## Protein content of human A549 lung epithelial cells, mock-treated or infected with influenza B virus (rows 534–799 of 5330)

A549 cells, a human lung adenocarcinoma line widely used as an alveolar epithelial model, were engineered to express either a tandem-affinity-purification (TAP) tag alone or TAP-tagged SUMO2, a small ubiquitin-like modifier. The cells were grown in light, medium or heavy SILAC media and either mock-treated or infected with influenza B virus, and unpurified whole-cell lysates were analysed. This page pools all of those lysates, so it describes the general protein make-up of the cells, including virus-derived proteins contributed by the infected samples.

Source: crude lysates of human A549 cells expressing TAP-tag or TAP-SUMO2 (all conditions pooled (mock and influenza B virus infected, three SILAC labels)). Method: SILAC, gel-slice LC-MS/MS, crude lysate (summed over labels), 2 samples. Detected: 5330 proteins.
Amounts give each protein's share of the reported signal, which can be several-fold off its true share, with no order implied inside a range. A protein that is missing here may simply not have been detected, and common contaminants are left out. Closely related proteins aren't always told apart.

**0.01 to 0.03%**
gene	protein id	description
ABCC3	O15438	ATP-binding cassette sub-family C member 3
ACAT1	P24752	Acetyl-CoA acetyltransferase, mitochondrial
ACO1	P21399	Cytoplasmic aconitate hydratase
ACO2	Q99798	Aconitate hydratase, mitochondrial
ACOT9	Q9Y305	Acyl-coenzyme A thioesterase 9, mitochondrial
ACSL3	O95573	Fatty acid CoA ligase Acsl3
ACTR2	P61160	Actin-related protein 2
ADAR	P55265	Double-stranded RNA-specific adenosine deaminase
AGPS	O00116	Alkyldihydroxyacetonephosphate synthase, peroxisomal
AHSA1	O95433	Activator of 90 kDa heat shock protein ATPase homolog 1
AIFM1	O95831	Apoptosis-inducing factor 1, mitochondrial
AK2	P54819	Adenylate kinase 2, mitochondrial
AKAP12	Q02952	A-kinase anchor protein 12
ALDH18A1	P54886	Delta-1-pyrroline-5-carboxylate synthase
ALDH2	P05091	Aldehyde dehydrogenase, mitochondrial
ALDOC	P09972	Fructose-bisphosphate aldolase C
ALYREF	Q86V81	THO complex subunit 4
ANXA11	P50995	Annexin A11
ANXA6	P08133	Annexin A6
ANXA7	P20073	Annexin A7
API5	Q9BZZ5	Apoptosis inhibitor 5
ARCN1	P48444	Coatomer subunit delta
ARHGAP1	Q07960	Rho GTPase-activating protein 1
ARPC4	P59998	Actin-related protein 2/3 complex subunit 4
ASNS	P08243	Asparagine synthetase [glutamine-hydrolyzing]
ATP2B1	P20020	Plasma membrane calcium-transporting ATPase 1
ATP5F1C	P36542	ATP synthase F(1) complex subunit gamma, mitochondrial
ATP5PO	P48047	ATP synthase peripheral stalk subunit OSCP, mitochondrial
ATP6V1A	P38606	V-type proton ATPase catalytic subunit A
BASP1	P80723	Brain acid soluble protein 1
BCAP31	P51572	B-cell receptor-associated protein 31
BZW1	Q7L1Q6	eIF5-mimic protein 2
CAPRIN1	Q14444	Caprin-1
CAPZA2	P47755	F-actin-capping protein subunit alpha-2
CDC42	P60953	Cell division control protein 42 homolog
CHD4	Q14839	Chromodomain-helicase-DNA-binding protein 4
CLUH	O75153	Clustered mitochondria protein homolog
CNDP2	Q96KP4	Cytosolic non-specific dipeptidase
CNOT1	A5YKK6	CCR4-NOT transcription complex subunit 1
COMT	P21964	Catechol O-methyltransferase
CPNE3	O75131	Copine-3
CSDE1	O75534	Cold shock domain-containing protein E1
CSNK2A1/CSNK2A3	P68400	Casein kinase II subunit alpha
CTNNB1	P35222	Catenin beta-1
CTNND1	O60716	Catenin delta-1
CTTN	Q14247	Src substrate cortactin
CYB5B	O43169	Cytochrome b5 type B
CYFIP1	Q7L576	Cytoplasmic FMR1-interacting protein 1
CYRIB	Q9NUQ9	CYFIP-related Rac1 interactor B
DCTN1	Q14203	Dynactin subunit 1
DCTN2	Q13561	Dynactin subunit 2
DDOST	P39656	Dolichyl-diphosphooligosaccharide--protein glycosyltransferase 48 kDa subunit
DDX46	Q7L014	Probable ATP-dependent RNA helicase DDX46
DDX6	P26196	Probable ATP-dependent RNA helicase DDX6
DLD	P09622	Dihydrolipoyl dehydrogenase, mitochondrial
DLST	P36957	Dihydrolipoyllysine-residue succinyltransferase component of 2-oxoglutarate dehydrogenase complex, mitochondrial
DNAJA2	O60884	DnaJ homolog subfamily A member 2
DNM1	Q05193	Dynamin-1
DNM1L	O00429	Dynamin-1-like protein
DPP3	Q9NY33	Dipeptidyl peptidase 3
DSP	P15924	Desmoplakin
EGFR	P00533	Epidermal growth factor receptor
EIF2S2	P20042	Eukaryotic translation initiation factor 2 subunit 2
EIF3D	O15371	Eukaryotic translation initiation factor 3 subunit D
EIF3I	Q13347	Eukaryotic translation initiation factor 3 subunit I
EIF3M	Q7L2H7	Eukaryotic translation initiation factor 3 subunit M
EIF4B	P23588	Eukaryotic translation initiation factor 4B
EIF5B	O60841	Eukaryotic translation initiation factor 5B
ELAVL1	Q15717	ELAV-like protein 1
EPB41L2	O43491	Band 4.1-like protein 2
ERP29	P30040	Endoplasmic reticulum resident protein 29
FABP5	Q01469	Fatty acid-binding protein 5
FARSA	Q9Y285	Phenylalanine--tRNA ligase alpha subunit
FARSB	Q9NSD9	Phenylalanine--tRNA ligase beta subunit
FBL	P22087	rRNA 2'-O-methyltransferase fibrillarin
FDXR	P22570	NADPH:adrenodoxin oxidoreductase, mitochondrial
FEN1	P39748	Flap endonuclease 1
FLII	Q13045	Protein flightless-1 homolog
GBF1	Q92538	Golgi-specific brefeldin A-resistance guanine nucleotide exchange factor 1
GEMIN5	Q8TEQ6	Gem-associated protein 5
GFPT1	Q06210	Glutamine--fructose-6-phosphate aminotransferase [isomerizing] 1
GLO1	Q04760	Lactoylglutathione lyase
GLOD4	Q9HC38	Glyoxalase domain-containing protein 4
GNB1	P62873	Guanine nucleotide-binding protein G(I)/G(S)/G(T) subunit beta-1
GOLGB1	Q14789	Golgin subfamily B member 1
GOT1	P17174	Aspartate aminotransferase, cytoplasmic
GPS1	Q13098	COP9 signalosome complex subunit 1
GRHPR	Q9UBQ7	Glyoxylate reductase/hydroxypyruvate reductase
H2AZ2/H2AZ1	Q71UI9	Histone H2A.V
H2BC21/H2BC3/H2BC17/…	Q16778	Histone H2B type 2-E
H4C1	P62805	Histone H4
HACD3	Q9P035	Very-long-chain (3R)-3-hydroxyacyl-CoA dehydratase 3
HARS1	P12081	Histidine--tRNA ligase, cytoplasmic
HDGF	P51858	Hepatoma-derived growth factor
HK1	P19367	Hexokinase-1
HMGB3	O15347	High mobility group protein B3
HNRNPH3	P31942	Heterogeneous nuclear ribonucleoprotein H3
HNRNPUL2	Q1KMD3	Heterogeneous nuclear ribonucleoprotein U-like protein 2
HP1BP3	Q5SSJ5	Heterochromatin protein 1-binding protein 3
HSD17B12	Q53GQ0	Very-long-chain 3-oxoacyl-CoA reductase
HSD17B4	P51659	Peroxisomal multifunctional enzyme type 2
HSP90AB2P	Q58FF8	Putative heat shock protein HSP 90-beta 2
HSPA2	P54652	Heat shock-related 70 kDa protein 2
HSPBP1	Q9NZL4	Hsp70-binding protein 1
IARS2	Q9NSE4	Isoleucine--tRNA ligase, mitochondrial
IDE	P14735	Insulin-degrading enzyme
IDH2	P48735	Isocitrate dehydrogenase [NADP], mitochondrial
IFIT1	P09914	Antiviral innate immune response effector IFIT1
INF2	Q27J81	Inverted formin-2
IPO9	Q96P70	Importin-9
ITGA3	P26006	Integrin alpha-3
JUP	P14923	Junction plakoglobin
KHDRBS1	Q07666	KH domain-containing, RNA-binding, signal transduction-associated protein 1
LAP3	P28838	Cytosol aminopeptidase
LARP1	Q6PKG0	La-related protein 1
LMNB2	Q03252	Lamin-B2
MAP2K2	P36507	Dual specificity mitogen-activated protein kinase kinase 2
MDN1	Q9NU22	Midasin
ME1	P48163	NADP-dependent malic enzyme
METAP2	P50579	Methionine aminopeptidase 2
MGST1	P10620	Microsomal glutathione S-transferase 1
MISP	Q8IVT2	Mitotic interactor and substrate of PLK1
MRPL12	B4DLN1	
MSH6	P52701	DNA mismatch repair protein Msh6
MT-CO2	P00403	Cytochrome c oxidase subunit 2
MTCH2	Q9Y6C9	Mitochondrial carrier homolog 2
MTREX	P42285	Exosome RNA helicase MTR4
MYL12A/MYL9	P19105	Myosin regulatory light chain 12A
MYO1E	Q12965	Unconventional myosin-Ie
NAA15	Q9BXJ9	N-alpha-acetyltransferase 15, NatA auxiliary subunit
NAPA	P54920	Alpha-soluble NSF attachment protein
NAT10	Q9H0A0	RNA cytidine acetyltransferase
NCAPD2	Q15021	Condensin complex subunit 1
NDUFA9	Q16795	NADH dehydrogenase [ubiquinone] 1 alpha subcomplex subunit 9, mitochondrial
NDUFS1	P28331	NADH-ubiquinone oxidoreductase 75 kDa subunit, mitochondrial
NIT2	Q9NQR4	Omega-amidase NIT2
NME1	P15531	Nucleoside diphosphate kinase A
NOP2	P46087	28S rRNA (cytosine(4447)-C(5))-methyltransferase
NOP56	O00567	Nucleolar protein 56
NOP58	Q9Y2X3	Nucleolar protein 58
NSFL1C	Q9UNZ2	NSFL1 cofactor p47
NSUN2	Q08J23	RNA cytosine C(5)-methyltransferase NSUN2
NUCB1	Q02818	Nucleobindin-1
NUDT21	O43809	Cleavage and polyadenylation specificity factor subunit 5
NUDT4/NUDT10	Q9NZJ9	Diphosphoinositol polyphosphate phosphohydrolase 2
NUP155	O75694	Nuclear pore complex protein Nup155
NUP205	Q92621	Nuclear pore complex protein Nup205
NUP93	Q8N1F7	Nuclear pore complex protein Nup93
PAFAH1B1	P43034	Platelet-activating factor acetylhydrolase IB subunit beta
PALLD	Q8WX93	Palladin
PDCD11	Q14690	Protein RRP5 homolog
PDLIM5	Q96HC4	PDZ and LIM domain protein 5
PEPD	P12955	Xaa-Pro dipeptidase
PGM1	P36871	Phosphoglucomutase-1
PGRMC1	O00264	Membrane-associated progesterone receptor component 1
PITRM1	Q5JRX3	Presequence protease, mitochondrial
PLIN3	O60664	Perilipin-3
PON2	Q15165	Serum paraoxonase/arylesterase 2
PPM1G	O15355	Protein phosphatase 1G
PPP2CA	P67775	Serine/threonine-protein phosphatase 2A catalytic subunit alpha isoform
PRDX4	Q13162	Peroxiredoxin-4
PRDX5	P30044	Peroxiredoxin-5, mitochondrial
PRKCSH	P14314	Glucosidase 2 subunit beta
PRMT5	O14744	Protein arginine N-methyltransferase 5
PRPF19	Q9UMS4	Pre-mRNA-processing factor 19
PRPS1	P60891	Ribose-phosphate pyrophosphokinase 1
PSMA3	P25788	Proteasome subunit alpha type-3
PSMB3	P49720	Proteasome subunit beta type-3
PSMB5	P28074	Proteasome subunit beta type-5
PSMB7	Q99436	Proteasome subunit beta type-7
PSMD12	O00232	26S proteasome non-ATPase regulatory subunit 12
PSMD14	O00487	26S proteasome non-ATPase regulatory subunit 14
PSMD4	P55036	26S proteasome non-ATPase regulatory subunit 4
PSMD5	Q16401	26S proteasome non-ATPase regulatory subunit 5
PSMD8	P48556	26S proteasome non-ATPase regulatory subunit 8
PSME3	P61289	Proteasome activator complex subunit 3
PTMA	P06454	Prothymosin alpha
PUF60	Q9UHX1	Poly(U)-binding-splicing factor PUF60
RAB1B/RAB1C	Q9H0U4	Ras-related protein Rab-1B
RAB2A	P61019	Ras-related protein Rab-2A
RAB5C	P51148	Ras-related protein Rab-5C
RAB6A	P20340	Ras-related protein Rab-6A
RAB7A	P51149	Ras-related protein Rab-7a
RAC1/RAC3	P63000	Ras-related C3 botulinum toxin substrate 1
RAD23B	P54727	UV excision repair protein RAD23 homolog B
RANGAP1	P46060	Ran GTPase-activating protein 1
RAP1B/RAP1BL	P61224	Ras-related protein Rap-1b
RBM14	Q96PK6	RNA-binding protein 14
RBM25	P49756	RNA-binding protein 25
RBM3	P98179	RNA-binding protein 3
RDX	P35241	Radixin
RECQL	P46063	ATP-dependent DNA helicase Q1
RHOA	P61586	Transforming protein RhoA
RHOC	P08134	Rho-related GTP-binding protein RhoC
ROCK2	O75116	Rho-associated protein kinase 2
RPL18A	Q02543	Large ribosomal subunit protein eL20
RPL24	P83731	Large ribosomal subunit protein eL24
RPL26	P61254	Large ribosomal subunit protein uL24
RPL27A	P46776	Large ribosomal subunit protein uL15
RPL28	P46779	Large ribosomal subunit protein eL28
RPL31	P62899	Large ribosomal subunit protein eL31
RPS20	P60866	Small ribosomal subunit protein uS10
RPS23	P62266	Small ribosomal subunit protein uS12
RPS24	P62847	Small ribosomal subunit protein eS24
RRP12	Q5JTH9	RRP12-like protein
RSL1D1	O76021	Ribosomal L1 domain-containing protein 1
RTCB	Q9Y3I0	RNA-splicing ligase RtcB homolog
RTRAF	Q9Y224	RNA transcription, translation and transport factor protein
SAE1	Q9UBE0	SUMO-activating enzyme subunit 1
SDHA	P31040	Succinate dehydrogenase [ubiquinone] flavoprotein subunit, mitochondrial
SEC23A	Q15436	Protein transport protein Sec23A
SEPTIN2	Q15019	Septin-2
SEPTIN7	Q16181	Septin-7
SERPINB1	P30740	Leukocyte elastase inhibitor
SF3A1	Q15459	Splicing factor 3A subunit 1
SFXN1	Q9H9B4	Sideroflexin-1
SLC25A11	Q02978	Mitochondrial 2-oxoglutarate/malate carrier protein
SLC25A13	Q9UJS0	Electrogenic aspartate/glutamate antiporter SLC25A13, mitochondrial
SLC27A2	O14975	Long-chain fatty acid transport protein 2
SMC1A	Q14683	Structural maintenance of chromosomes protein 1A
SMC2	O95347	Structural maintenance of chromosomes protein 2
SMC4	Q9NTJ3	Structural maintenance of chromosomes protein 4
SMS	P52788	Spermine synthase
SNRNP70	P08621	U1 small nuclear ribonucleoprotein 70 kDa
SNRPA1	P09661	U2 small nuclear ribonucleoprotein A'
SPAG9	O60271	C-Jun-amino-terminal kinase-interacting protein 4
SPR	P35270	Sepiapterin reductase
SRP68	Q9UHB9	Signal recognition particle subunit SRP68
SRP72	O76094	Signal recognition particle subunit SRP72
SRRM2	Q9UQ35	Serine/arginine repetitive matrix protein 2
SRRT	Q9BXP5	Serrate RNA effector molecule homolog
SRSF2	Q01130	Serine/arginine-rich splicing factor 2
SRSF7	Q16629	Serine/arginine-rich splicing factor 7
ST13/ST13P5/ST13P4	P50502	Hsc70-interacting protein
STOML2	Q9UJZ1	Stomatin-like protein 2, mitochondrial
STRAP	Q9Y3F4	Serine-threonine kinase receptor-associated protein
TBCB	Q99426	Tubulin-folding cofactor B
TBCD	Q9BTW9	Tubulin-specific chaperone D
THRAP3	Q9Y2W1	Thyroid hormone receptor-associated protein 3
TMED10	P49755	Transmembrane emp24 domain-containing protein 10
TMPO	P42166	Lamina-associated polypeptide 2, isoform alpha
TNPO3	Q9Y5L0	Transportin-3
TNS3	Q68CZ2	Tensin-3
TOMM70	O94826	Mitochondrial import receptor subunit TOM70
TOP1	P11387	DNA topoisomerase 1
TOP2B	Q02880	DNA topoisomerase 2-beta
TP53I3	Q53FA7	Quinone oxidoreductase PIG3
TRAM1	Q15629	Translocating chain-associated membrane protein 1
TRIM16	O95361	Tripartite motif-containing protein 16
TRIM25	Q14258	E3 ubiquitin/ISG15 ligase TRIM25
TUBA1C	Q9BQE3	Tubulin alpha-1C chain
TUBB6	Q9BUF5	Tubulin beta-6 chain
TXNDC5	Q8NBS9	Thioredoxin domain-containing protein 5
U2AF1/U2AF1L4	Q01081	Splicing factor U2AF 35 kDa subunit
U2AF2	P26368	Splicing factor U2AF 65 kDa subunit
UBE2N/UBE2NL	P61088	Ubiquitin-conjugating enzyme E2 N
UGGT1	Q9NYU2	UDP-glucose:glycoprotein glucosyltransferase 1
UNC45A	Q9H3U1	Protein unc-45 homolog A
UPF1	Q92900	Regulator of nonsense transcripts 1
USP7	Q93009	Ubiquitin carboxyl-terminal hydrolase 7
USP9X	Q93008	Ubiquitin carboxyl-terminal hydrolase 9X
VAT1	Q99536	Synaptic vesicle membrane protein VAT-1 homolog
VDAC3	Q9Y277	Non-selective voltage-gated ion channel VDAC3
VPS13C	Q709C8	Intermembrane lipid transfer protein VPS13C
XPO7	Q9UIA9	Exportin-7
ZYX	Q15942	Zyxin